## Gpr107 – Protein GPR107 in Mus musculus [Q8BUV8]

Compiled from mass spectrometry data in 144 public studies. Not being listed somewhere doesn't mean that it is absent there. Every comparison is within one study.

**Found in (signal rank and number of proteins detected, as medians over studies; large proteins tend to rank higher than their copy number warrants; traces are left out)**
  fetal liver HSPCs | #380 of 3800 (1 study)
  lymph node fibroblastic reticular cells | #920 of 2800 (1 study)
  spinal cord macrophages | #1800 of 8400 (1 study)
  colon epithelial cells | #2100 of 6800 (3 studies, 1800 to 2700)
  colon epithelium (Mus musculus with Citrobacter rodentium) | #2100 of 6300 (1 study)
  cortical cultures | #1800 of 4200 (1 study)
  Purkinje cells | #1400 of 2600 (1 study)
  ML-1 cells | #2400 of 7000 (1 study)
  forebrain excitatory neurons | #2000 of 4700 (1 study)
  cortex | #2600 of 6700 (1 study)
  Neuro-2a cells | #2700 of 7200 (2 studies, 2000 to 3400)
  astrocytes | #2600 of 6800 (2 studies, 1900 to 3400)
  full-grown oocytes | #2100 of 4200 (1 study)
  brain endothelial cells | #2700 of 6400 (2 studies, 2000 to 3300)
  ovary | #3000 of 7900 (1 study)
  cortical cultures (Mus musculus with Human alphaherpesvirus 1) | #2200 of 4100 (1 study)
  MIN6 cells | #2600 of 5600 (2 studies, 1900 to 3400)
  muscle stem cells | #3000 of 6900 (1 study)
  striatum | #3300 of 7800 (1 study)
  large intestine | #3200 of 7300 (1 study)
  tenocytes | #2900 of 6200 (1 study)
  spinal cord stem cell cultures | #3300 of 7700 (1 study)
  paw skin | #3200 of 6900 (2 studies, 3000 to 3400)
  podocytes | #3300 of 7400 (1 study)
  intestinal epithelial cells | #3300 of 7300 (1 study)
  microglia | #3200 of 6800 (4 studies, 2400 to 6000)
  gonadal white adipocytes | #3400 of 7600 (1 study)
  hepatoma cells | #3600 of 8600 (1 study)
  CD8+ T cells | #3500 of 7700 (2 studies, 2400 to 4600)
  MH22a cells | #3200 of 6300 (1 study)
  hepatocytes | #3400 of 7100 (2 studies, 2800 to 4100)
  activated splenocytes | #3000 of 5000 (1 study)
  hippocampal neurons | #3600 of 7300 (2 studies, 3300 to 3900)
  immortalized bone marrow-derived macrophages | #3100 of 5100 (1 study)
  kidney tubules | #3300 of 6100 (2 studies, 3300 to 3400)
  dorsal root ganglion | #3900 of 7900 (3 studies, 3000 to 4400)
  fibroblasts | #3900 of 7900 (1 study)
  lung fibroblasts | #3700 of 7100 (1 study)
  quadriceps muscle | #2800 of 4000 (1 study)
  cortical neurons | #3700 of 6900 (3 studies, 2700 to 4100)
  colon | #4200 of 8800 (3 studies, 3000 to 4300)
  forebrain | #3900 of 7600 (1 study)
  pancreatic islets | #3800 of 7200 (4 studies, 1800 to 4400)
  embryo head | #4000 of 7400 (1 study)
  γδT17 cells | #3600 of 6100 (1 study)
  spleen | #4200 of 8100 (3 studies, 2700 to 4900)
  B16-F10 cells | #4000 of 7400 (1 study)
  retina | #4100 of 7500 (2 studies, 3300 to 4900)
  pancreas | #4100 of 7400 (2 studies, 4000 to 4200)
  cortical astrocytes | #3800 of 6500 (1 study)
  hippocampus | #4100 of 7600 (2 studies, 2900 to 5400)
  pluripotent stem cells | #4000 of 7000 (1 study)
  mini-oocytes | #3700 of 6000 (1 study)
  E0771 cells | #3800 of 6000 (1 study)
  epididymal white adipose tissue | #4000 of 6700 (2 studies, 3500 to 4600)
  IMG microglial cells | #4300 of 7700 (2 studies, 3700 to 5000)
  liver sinusoidal endothelial cells | #4100 of 6500 (1 study)
  Th2 cells | #4300 of 7200 (1 study)
  embryonic stem cells | #4000 of 6000 (4 studies, 2200 to 5000)
  lung | #4700 of 8400 (3 studies, 1700 to 5700)
  kidney | #4100 of 6300 (6 studies, 2800 to 5600)
  stomach | #4500 of 7700 (2 studies, 3200 to 5800)
  liver | #4700 of 8300 (8 studies, middle half 3500 to 5100)
  bone marrow-derived macrophages | #4200 of 6500 (3 studies, 2900 to 5200)
  N9 microglia | #4200 of 6300 (1 study)
  proximal colon | #4000 of 5900 (1 study)
  embryonic fibroblasts | #4500 of 6900 (11 studies, middle half 4200 to 4600)
  CD4+ T cells | #4500 of 7100 (3 studies, 4300 to 5300)
  B cells | #4700 of 7500 (1 study)
  glomeruli | #5300 of 9700 (1 study)
  bone marrow | #4700 of 7600 (2 studies, 3800 to 5700)
  brain | #4800 of 7600 (4 studies, 3700 to 5400)
  spermatocytes | #4600 of 7000 (1 study)
  NIH-3T3 cells | #4600 of 6800 (1 study)
  visceral adipose tissue | #5200 of 8700 (1 study)
  kidney glomerulus | #5200 of 8800 (1 study)
  adipose tissue | #4500 of 6500 (1 study)
  C2C12 cells | #4800 of 7200 (1 study)
  BV-2 cells | #5100 of 8100 (1 study)
  brown adipose tissue | #5000 of 7900 (1 study)
  primary neurons | #5400 of 9200 (1 study)
  thalamus | #5300 of 8800 (1 study)
  subcutaneous adipose tissue | #5300 of 8700 (1 study)
  T cells | #4900 of 7400 (1 study)
  thoracic aorta | #5100 of 7900 (1 study)
  round spermatids | #4900 of 7000 (1 study)
  testis | #5600 of 8600 (3 studies, 3200 to 6200)

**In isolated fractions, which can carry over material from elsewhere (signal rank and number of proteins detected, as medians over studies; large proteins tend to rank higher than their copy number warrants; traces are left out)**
  COPI vesicles | #140 of 560 (1 study)
  brain endothelial cells, extracellular vesicles | #800 of 4900 (1 study)

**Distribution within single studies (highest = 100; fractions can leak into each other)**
  sciatic nerve 100, paw skin 76, dorsal root ganglion 43, dorsal spinal cord 16
  fractions of 4T1 cells: motile vesicles 100, 2800 g pellet 84, large extracellular vesicles 28, blebbisomes 22, down to small extracellular vesicles 16

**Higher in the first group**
  splenic follicular B cells from mice, sorted and activated in culture with anti-IgM and IL-4 for 24 h | Myc knockout vs control | 1.8-fold (n=3)
  splenic CD23+ B cells from mice, purified and stimulated in vitro | TLR9 ligand added vs none, in wild-type B cells stimulated with anti-IgM and anti-CD40 | 1.3-fold (n=4)
  B cells purified from lymph nodes of adult C57BL/6 mice | anti-CD40 (40 h) vs naive | 2.2-fold (n=3)
  mouse brain endothelial bEnd.3 cells | 5 uM corticosterone (24 h) vs medium control | 1.5-fold (n=5)
  primary CD4+ T cells from mice transduced with an empty vector | CD3/CD28 activation for 48 h vs non-stimulated, empty vector | 1.5-fold (n=4)
  mouse E14Tg2a embryonic stem cells | serum/LIF steady state vs 2iL ground state | quantified only in SL steady state (n=3)
  mouse E14Tg2a embryonic stem cells | epiblast-like stem cells (72 h) vs 2iL ground state | quantified only in EpiLSC (n=3)
  mouse E14Tg2a embryonic stem cells | 2iL to serum/LIF for 1 day vs 2iL | quantified only in SL day 1 (n=3)
  mouse E14Tg2a embryonic stem cells | 2iL to serum/LIF for 3 days vs 2iL | quantified only in SL day 3 (n=3)
  mouse E14Tg2a embryonic stem cells | 2iL to serum/LIF for 7 days vs 2iL | quantified only in SL day 7 (n=3)
  cultured mouse keratinocytes co-cultured with dermal fibroblasts | Foxn1 overexpression vs GFP control, both in hypoxia | 1.7-fold
  cultured primary mouse mast cells | IgE and IL-4 vs untreated | 1.7-fold (n=4)
  cultured primary mouse mast cells | IL-4 and IL-33 vs untreated | 1.7-fold (n=4)
  cultured primary mouse mast cells | IgE, IL-4 and IL-33 vs untreated | 1.9-fold (n=4)
  matrix vesicles isolated from extracellular matrix of MC3T3-E1 mouse osteoblast cultures | day 21 vs day 7 of osteogenic differentiation | 1.4-fold (n=3)

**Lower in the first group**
  mouse Ba/F3 pro-B cells expressing JAK2 V617F | Ybx1 shRNA knockdown vs non-targeting shRNA | 1.7-fold (n=4)
  kidney of C57BL/6J mice | 4 weeks vs 1 week of age | 1.6-fold (n=10)
  allograft tumors of mouse melanoma cells grown in C57BL/6 mice | Ndufs4 knockout vs non-targeting control | 1.3-fold (n=4)
  oocyte-like cells (mini-oocytes) induced in culture from mouse embryonic stem cells vs fully grown oocytes collected from ovaries of mice | 4F mini-oocytes (day 21) vs in vivo fully grown oocytes | 2.9-fold (n=3)
  sorted male germ cells from mouse testis | early diplotene vs late pachytene spermatocytes | 1.5-fold (n=3)

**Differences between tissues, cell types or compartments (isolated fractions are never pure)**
  extracellular vesicles from mouse 4T1 breast cancer cells | MoVes vs small EVs | 6.2-fold higher (n=3)
  extracellular vesicles from mouse 4T1 breast cancer cells | MoVes vs large EVs | 2.9-fold higher (n=3)
  Mus musculus | brain capillary fraction vs whole brain lysate | 2.5-fold higher (n=4)
  Mus musculus | dorsal spinal cord vs dorsal root ganglia | 2.6-fold lower (n=6)
  Mus musculus | kidney vs brain | 1.4-fold higher (n=2)

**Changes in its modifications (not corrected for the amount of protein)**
  S537 phosphorylation (Q8BUV8): ULK1/ULK2 double knockout mouse embryonic fibroblasts | human ULK1 re-expression vs vector control, both starved in HBSS | 2.1-fold lower (n=5)
  S537 phosphorylation (Q8BUV8): mouse embryonic stem cells grown in SILAC medium | etoposide (0.5 µM, 4 h) vs untreated | 1.6-fold higher (n=2)
  S537 phosphorylation (Q8BUV8): liver of mice | long-acting glucagon analogue vs vehicle, chow diet | 2.2-fold higher (n=4)
  S537 phosphorylation (Q8BUV8): muscle bundles of mice | compound 258 (2 h) vs vehicle (2 h) | 3.7-fold higher (n=5)
  S537 phosphorylation (Q8BUV8): muscle bundles of mice | compound 258 (30 min) vs vehicle (30 min) | 3.1-fold higher (n=5)